**Protein content of circulating blood neutrophils from healthy adult humans (rows 1–270 of 4321)**

Neutrophils were isolated from the peripheral blood of healthy adult volunteers by dextran sedimentation of red cells followed by discontinuous Percoll gradients. The volunteers served as the control group in a study of whether systemic hypoxia, such as that suffered during acute respiratory distress syndrome, leaves lasting changes in neutrophils. Proteins were measured by label-free data-independent mass spectrometry.

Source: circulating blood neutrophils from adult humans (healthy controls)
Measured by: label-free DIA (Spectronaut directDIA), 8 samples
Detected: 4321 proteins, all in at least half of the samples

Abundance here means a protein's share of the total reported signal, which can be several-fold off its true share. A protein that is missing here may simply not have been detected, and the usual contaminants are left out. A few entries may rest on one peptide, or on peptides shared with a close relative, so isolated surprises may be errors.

Lactotransferrin (LTF) [85000 ppm]
Myeloperoxidase (MPO) [52000 ppm]
Protein S100-A9 (S100A9) [35000 ppm]
Histone H4 (H4C1) [30000 ppm]
Neutrophil elastase (ELANE) [30000 ppm]
Actin, cytoplasmic 1 (ACTB) [28000 ppm]
Cathepsin G (CTSG) [26000 ppm]
Neutrophil defensin 1 (DEFA1) [22000 ppm]
Histone H2B type 2-F (H2BC18) [19000 ppm]
Histone H2A type 1 (H2AC11/H2AC12/H2AC14) [18000 ppm]
Glyceraldehyde-3-phosphate dehydrogenase (GAPDH) [15000 ppm]
Myeloblastin (PRTN3) [14000 ppm]
Azurocidin (AZU1) [13000 ppm]
Protein S100-A8 (S100A8) [12000 ppm]
Vimentin (VIM) [12000 ppm]
Lysozyme C (LYZ) [11000 ppm]
Myosin-9 (MYH9) [11000 ppm]
Histone H1.2 (H1-2) [11000 ppm]
Profilin-1 (PFN1) [10000 ppm]
Plastin-2 (LCP1) [10000 ppm]
Myeloid cell nuclear differentiation antigen (MNDA) [9000 ppm]
Matrix metalloproteinase-9 (MMP9) [8100 ppm]
Pyruvate kinase PKM (PKM) [7900 ppm]
Annexin A1 (ANXA1) [7200 ppm]
Eosinophil cationic protein (RNASE3) [6700 ppm]
Neutrophil gelatinase-associated lipocalin (LCN2) [6600 ppm]
Histone H3.2 (H3C15) [6600 ppm]
Histone H1.5 (H1-5) [6200 ppm]
Transketolase (TKT) [5700 ppm]
Alpha-enolase (ENO1) [5700 ppm]
Non-secretory ribonuclease (RNASE2) [5400 ppm]
Gelsolin (GSN) [5100 ppm]
Annexin A3 (ANXA3) [4600 ppm]
Leukocyte elastase inhibitor (SERPINB1) [4500 ppm]
Integrin alpha-M (ITGAM) [4500 ppm]
Alpha-actinin-1 (ACTN1) [4400 ppm]
Coronin-1A (CORO1A) [4100 ppm]
6-phosphogluconate dehydrogenase, decarboxylating (PGD) [4100 ppm]
Bactericidal permeability-increasing protein (BPI) [4000 ppm]
Filamin-A (FLNA) [4000 ppm]
Phosphoglycerate kinase 1 (PGK1) [3900 ppm]
Cathelicidin antimicrobial peptide (CAMP) [3600 ppm]
Heat shock 70 kDa protein 1A (HSPA1A/HSPA1B) [3600 ppm]
Rho GDP-dissociation inhibitor 2 (ARHGDIB) [3500 ppm]
RNA polymerase-associated protein CTR9 homolog (CTR9) [3400 ppm]
Cofilin-1 (CFL1) [3400 ppm]
Integrin beta-2 (ITGB2) [3300 ppm]
Beta-actin-like protein 2 (ACTBL2) [3100 ppm]
Glucose-6-phosphate isomerase (GPI) [2800 ppm]
Adenylyl cyclase-associated protein 1 (CAP1) [2800 ppm]
Catalase (CAT) [2700 ppm]
Galectin-10 (CLC) [2500 ppm]
Grancalcin (GCA) [2400 ppm]
POTE ankyrin domain family member F (POTEF) [2300 ppm]
Glucose-6-phosphate 1-dehydrogenase (G6PD) [2300 ppm]
Putative histone H2B type 2-C (H2BC20P/H2BC19P) [2200 ppm]
Fructose-bisphosphate aldolase A (ALDOA) [2200 ppm]
Annexin A6 (ANXA6) [2200 ppm]
L-lactate dehydrogenase A chain (LDHA) [2200 ppm]
Moesin (MSN) [2100 ppm]
Protein disulfide-isomerase (P4HB) [2000 ppm]
Leukotriene A-4 hydrolase (LTA4H) [2000 ppm]
Glutathione S-transferase P (GSTP1) [2000 ppm]
Glycogen phosphorylase, liver form (PYGL) [1900 ppm]
Talin-1 (TLN1) [1900 ppm]
Peptidyl-prolyl cis-trans isomerase A (PPIA) [1800 ppm]
Stomatin (STOM) [1800 ppm]
Tubulin alpha-1A chain (TUBA1A) [1800 ppm]
Tubulin beta-4B chain (TUBB4B) [1800 ppm]
Neutrophil collagenase (MMP8) [1700 ppm]
Ubiquitin-ribosomal protein eS31 fusion protein (RPS27A) [1700 ppm]
Histone H1.4 (H1-4) [1700 ppm]
Actin-related protein 3 (ACTR3) [1700 ppm]
Albumin (ALB) [1600 ppm]
Transaldolase (TALDO1) [1600 ppm]
Haptoglobin (HP) [1500 ppm]
Ras GTPase-activating-like protein IQGAP1 (IQGAP1) [1500 ppm]
Peptidoglycan recognition protein 1 (PGLYRP1) [1500 ppm]
Heat shock cognate 71 kDa protein (HSPA8) [1400 ppm]
Olfactomedin-4 (OLFM4) [1400 ppm]
Beta-enolase (ENO3) [1400 ppm]
Guanine nucleotide-binding protein G(i) subunit alpha-2 (GNAI2) [1400 ppm]
NADPH oxidase 2 (CYBB) [1400 ppm]
Protein-arginine deiminase type-4 (PADI4) [1400 ppm]
Tropomyosin alpha-3 chain (TPM3) [1400 ppm]
Phosphoglycerate mutase 1 (PGAM1) [1400 ppm]
Radixin (RDX) [1400 ppm]
Adipocyte plasma membrane-associated protein (APMAP) [1300 ppm]
Actin, alpha skeletal muscle (ACTA1) [1300 ppm]
Hexokinase-3 (HK3) [1300 ppm]
Synaptic vesicle membrane protein VAT-1 homolog (VAT1) [1300 ppm]
Actin-related protein 2/3 complex subunit 2 (ARPC2) [1300 ppm]
Core histone macro-H2A.1 (MACROH2A1) [1300 ppm]
Proteoglycan 3 (PRG3) [1300 ppm]
14-3-3 protein beta/alpha (YWHAB) [1300 ppm]
Triosephosphate isomerase (TPI1) [1200 ppm]
Calreticulin (CALR) [1200 ppm]
Neutrophil cytosol factor 1 (NCF1) [1200 ppm]
Elongation factor 1-alpha 1 (EEF1A1/EEF1A1P5) [1100 ppm]
Actin, cytoplasmic 2 (ACTG1) [1100 ppm]
Resistin (RETN) [1100 ppm]
Myosin regulatory light chain 12B (MYL12B/MYL12A) [1100 ppm]
Lymphocyte-specific protein 1 (LSP1) [1100 ppm]
Receptor-type tyrosine-protein phosphatase C (PTPRC) [1100 ppm]
WD repeat-containing protein 1 (WDR1) [1100 ppm]
Dysferlin (DYSF) [1000 ppm]
Neutrophil cytosol factor 2 (NCF2) [1000 ppm]
Calnexin (CANX) [990 ppm]
Ras-related C3 botulinum toxin substrate 1 (RAC1) [990 ppm]
Lamin-B1 (LMNB1) [970 ppm]
Spectrin alpha chain, non-erythrocytic 1 (SPTAN1) [950 ppm]
Clathrin heavy chain 1 (CLTC) [930 ppm]
Protein disulfide-isomerase A3 (PDIA3) [920 ppm]
High mobility group protein B2 (HMGB2) [910 ppm]
Alpha-actinin-4 (ACTN4) [910 ppm]
Unconventional myosin-If (MYO1F) [910 ppm]
Actin-related protein 2 (ACTR2) [900 ppm]
Vinculin (VCL) [900 ppm]
14-3-3 protein zeta/delta (YWHAZ) [890 ppm]
F-actin-capping protein subunit beta (CAPZB) [890 ppm]
Actin-related protein 2/3 complex subunit 1B (ARPC1B) [870 ppm]
Defensin alpha 4 (DEFA4) [870 ppm]
Cell adhesion molecule CEACAM6 (CEACAM6) [850 ppm]
F-actin-capping protein subunit alpha-1 (CAPZA1) [840 ppm]
Nicotinamide phosphoribosyltransferase (NAMPT) [840 ppm]
Heterogeneous nuclear ribonucleoproteins A2/B1 (HNRNPA2B1) [820 ppm]
Ras-related C3 botulinum toxin substrate 2 (RAC2) [820 ppm]
Fermitin family homolog 3 (FERMT3) [810 ppm]
Macrophage-capping protein (CAPG) [790 ppm]
Brain acid soluble protein 1 (BASP1) [780 ppm]
Rab GDP dissociation inhibitor beta (GDI2) [780 ppm]
Endoplasmic reticulum chaperone BiP (HSPA5) [770 ppm]
Peroxiredoxin-5, mitochondrial (PRDX5) [760 ppm]
Protein AHNAK2 (AHNAK2) [740 ppm]
EH domain-containing protein 1 (EHD1) [720 ppm]
Actin-related protein 2/3 complex subunit 4 (ARPC4) [720 ppm]
Annexin A11 (ANXA11) [700 ppm]
Heterogeneous nuclear ribonucleoprotein U (HNRNPU) [690 ppm]
Guanine nucleotide-binding protein G(I)/G(S)/G(T) subunit beta-2 (GNB2) [690 ppm]
Cell adhesion molecule CEACAM8 (CEACAM8) [680 ppm]
Spectrin beta chain, non-erythrocytic 1 (SPTBN1) [680 ppm]
Heat shock protein HSP 90-beta (HSP90AB1) [680 ppm]
Transforming protein RhoA (RHOA) [670 ppm]
Tyrosine-protein phosphatase non-receptor type 6 (PTPN6) [650 ppm]
Cytochrome b-245 light chain (CYBA) [650 ppm]
ATP synthase F(1) complex subunit beta, mitochondrial (ATP5F1B) [640 ppm]
Purine nucleoside phosphorylase (PNP) [640 ppm]
Endoplasmin (HSP90B1) [640 ppm]
Ras-related protein Rap-1b (RAP1B) [640 ppm]
Phospholipase B-like 1 (PLBD1) [630 ppm]
Ras-related protein Rab-27A (RAB27A) [600 ppm]
Cell division control protein 42 homolog (CDC42) [600 ppm]
Transitional endoplasmic reticulum ATPase (VCP) [590 ppm]
Zyxin (ZYX) [590 ppm]
Ras-related protein Rab-7a (RAB7A) [580 ppm]
Chloride intracellular channel protein 1 (CLIC1) [580 ppm]
Peptidyl-prolyl cis-trans isomerase B (PPIB) [570 ppm]
Histone H1.10 (H1-10) [560 ppm]
Delta(14)-sterol reductase LBR (LBR) [560 ppm]
Heterogeneous nuclear ribonucleoprotein K (HNRNPK) [550 ppm]
Rho-related GTP-binding protein RhoG (RHOG) [550 ppm]
Tubulin alpha-4A chain (TUBA4A) [550 ppm]
Actin-related protein 2/3 complex subunit 5 (ARPC5) [540 ppm]
CYFIP-related Rac1 interactor B (CYRIB) [540 ppm]
ADP-ribosylation factor 1 (ARF1) [540 ppm]
Arachidonate 5-lipoxygenase-activating protein (ALOX5AP) [530 ppm]
Ubiquitin-like modifier-activating enzyme 1 (UBA1) [530 ppm]
ATP synthase F(1) complex subunit alpha, mitochondrial (ATP5F1A) [510 ppm]
High mobility group protein B1 (HMGB1) [510 ppm]
Exportin-2 (CSE1L) [500 ppm]
Annexin A5 (ANXA5) [500 ppm]
Plectin (PLEC) [500 ppm]
Calpain-1 catalytic subunit (CAPN1) [500 ppm]
Vasodilator-stimulated phosphoprotein (VASP) [490 ppm]
Neutrophil cytosol factor 4 (NCF4) [490 ppm]
Heterochromatin protein 1-binding protein 3 (HP1BP3) [490 ppm]
Histone H2A.Z (H2AZ1/H2AZ2) [480 ppm]
Peroxiredoxin-6 (PRDX6) [480 ppm]
Elongation factor 2 (EEF2) [480 ppm]
Copine-3 (CPNE3) [470 ppm]
Cytidine deaminase (CDA) [460 ppm]
Cell adhesion molecule CEACAM1 (CEACAM1) [460 ppm]
Neutral alpha-glucosidase AB (GANAB) [450 ppm]
Phosphoglucomutase-1 (PGM1) [450 ppm]
Formin-like protein 1 (FMNL1) [450 ppm]
Glutathione S-transferase omega-1 (GSTO1) [450 ppm]
EF-hand domain-containing protein D2 (EFHD2) [440 ppm]
Cytoplasmic dynein 1 heavy chain 1 (DYNC1H1) [440 ppm]
Nesprin-1 (SYNE1) [440 ppm]
Hematopoietic lineage cell-specific protein (HCLS1) [430 ppm]
Chitinase-3-like protein 1 (CHI3L1) [430 ppm]
Heat shock protein HSP 90-alpha (HSP90AA1) [430 ppm]
Ras-related protein Rab-11B (RAB11B) [430 ppm]
ADP-ribosyl cyclase/cyclic ADP-ribose hydrolase 2 (BST1) [420 ppm]
Coactosin-like protein (COTL1) [420 ppm]
DNA-dependent protein kinase catalytic subunit (PRKDC) [420 ppm]
Alpha-1-antitrypsin (SERPINA1) [420 ppm]
GTP-binding nuclear protein Ran (RAN) [410 ppm]
Histone H2A type 2-B (H2AC21) [410 ppm]
Actin-related protein 2/3 complex subunit 3 (ARPC3) [410 ppm]
Annexin A4 (ANXA4) [410 ppm]
Thioredoxin (TXN) [410 ppm]
E3 ubiquitin-protein ligase HUWE1 (HUWE1) [400 ppm]
L-lactate dehydrogenase B chain (LDHB) [390 ppm]
LIM and SH3 domain protein 1 (LASP1) [390 ppm]
Flotillin-1 (FLOT1) [390 ppm]
Myosin light polypeptide 6 (MYL6) [390 ppm]
Protein-arginine deiminase type-2 (PADI2) [390 ppm]
Heterogeneous nuclear ribonucleoprotein M (HNRNPM) [390 ppm]
Glycogenin-1 (GYG1) [380 ppm]
Pantetheine hydrolase VNN2 (VNN2) [370 ppm]
Maltase-glucoamylase (MGAM) [370 ppm]
Histone H1.0 (H1-0) [360 ppm]
Flotillin-2 (FLOT2) [360 ppm]
Peptidyl-prolyl cis-trans isomerase FKBP1A (FKBP1A) [360 ppm]
Polyunsaturated fatty acid 5-lipoxygenase (ALOX5) [360 ppm]
Parkinson disease protein 7 (PARK7) [350 ppm]
UTP--glucose-1-phosphate uridylyltransferase (UGP2) [350 ppm]
Serpin B10 (SERPINB10) [350 ppm]
Apolipoprotein B receptor (APOBR) [350 ppm]
Glycogen phosphorylase, brain form (PYGB) [340 ppm]
Tubulin beta chain (TUBB) [330 ppm]
Nucleoside diphosphate kinase B (NME2) [330 ppm]
Protein unc-13 homolog D (UNC13D) [320 ppm]
Major vault protein (MVP) [320 ppm]
TPR and ankyrin repeat-containing protein 1 (TRANK1) [320 ppm]
Calponin-2 (CNN2) [320 ppm]
Lysophosphatidylcholine acyltransferase 2 (LPCAT2) [310 ppm]
Histone H1.3 (H1-3) [310 ppm]
Drebrin-like protein (DBNL) [310 ppm]
Adenylosuccinate synthetase isozyme 2 (ADSS2) [310 ppm]
Dedicator of cytokinesis protein 2 (DOCK2) [300 ppm]
Isocitrate dehydrogenase [NADP], mitochondrial (IDH2) [300 ppm]
F-actin-capping protein subunit alpha-2 (CAPZA2) [300 ppm]
Endoplasmic reticulum resident protein 29 (ERP29) [300 ppm]
Protein S100-A4 (S100A4) [300 ppm]
Transgelin-2 (TAGLN2) [300 ppm]
Tyrosine-protein kinase Fgr (FGR) [300 ppm]
Polyunsaturated fatty acid lipoxygenase ALOX15 (ALOX15) [300 ppm]
Dolichyl-diphosphooligosaccharide--protein glycosyltransferase subunit 1 (RPN1) [290 ppm]
Malate dehydrogenase, cytoplasmic (MDH1) [290 ppm]
Sulfide:quinone oxidoreductase, mitochondrial (SQOR) [290 ppm]
Arginase-1 (ARG1) [290 ppm]
DnaJ homolog subfamily C member 13 (DNAJC13) [280 ppm]
Ribonuclease inhibitor (RNH1) [280 ppm]
Heterogeneous nuclear ribonucleoproteins C1/C2 (HNRNPC) [280 ppm]
CD63 antigen (CD63) [280 ppm]
Perilipin-3 (PLIN3) [280 ppm]
Protein diaphanous homolog 1 (DIAPH1) [280 ppm]
X-ray repair cross-complementing protein 6 (XRCC6) [270 ppm]
Cytochrome P450 4F3 (CYP4F3) [270 ppm]
Malate dehydrogenase, mitochondrial (MDH2) [270 ppm]
Heat shock 70 kDa protein 1-like (HSPA1L) [270 ppm]
Heterogeneous nuclear ribonucleoprotein A1 (HNRNPA1) [270 ppm]
Rho GDP-dissociation inhibitor 1 (ARHGDIA) [270 ppm]
Osteoclast-stimulating factor 1 (OSTF1) [270 ppm]
Intercellular adhesion molecule 3 (ICAM3) [270 ppm]
Reticulon-3 (RTN3) [260 ppm]
Sarcoplasmic/endoplasmic reticulum calcium ATPase 3 (ATP2A3) [260 ppm]
Cysteine-rich secretory protein 3 (CRISP3) [260 ppm]
Adenylate kinase 2, mitochondrial (AK2) [260 ppm]
ATP-dependent RNA helicase DDX39A (DDX39A) [260 ppm]
60 kDa heat shock protein, mitochondrial (HSPD1) [260 ppm]
Unconventional myosin-Ig (MYO1G) [260 ppm]
Aminopeptidase B (RNPEP) [260 ppm]
Acidic leucine-rich nuclear phosphoprotein 32 family member A (ANP32A) [260 ppm]
Histone H3.1 (H3C1) [260 ppm]
Integrin alpha-X (ITGAX) [260 ppm]
Superoxide dismutase [Mn], mitochondrial (SOD2) [250 ppm]
Splicing factor, proline- and glutamine-rich (SFPQ) [250 ppm]

The most abundant proteins are the antimicrobial cargo of neutrophil granules: lactotransferrin, myeloperoxidase, elastase, cathepsin G, defensin 1, myeloblastin and azurocidin, together with the S100-A8/A9 calprotectin pair and histones. Eosinophil cationic protein is also prominent, because density-gradient granulocyte preparations carry some eosinophils, which are packed with this granule protein.